6-Demethoxytangeretin

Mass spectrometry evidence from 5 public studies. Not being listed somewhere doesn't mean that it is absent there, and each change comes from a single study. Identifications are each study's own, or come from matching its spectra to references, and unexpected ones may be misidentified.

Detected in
* fruit peel (Citrus paradisi): 1 study
* fruit flesh (Citrus reticulata): 1 study
* fruit juice (Citrus sinensis): 1 study
* orange (Citrus sinensis): 1 study
* fruit peel (Citrus sinensis): 1 study
* fruit peel (Citrus x meyeri): 1 study
* fruit peel (Citrus x paradisi): 1 study
* fruit pulp (Citrus x sinensis): 1 study
* fruit peel (Citrus x sinensis): 1 study
* fig jam (food metagenome): 1 study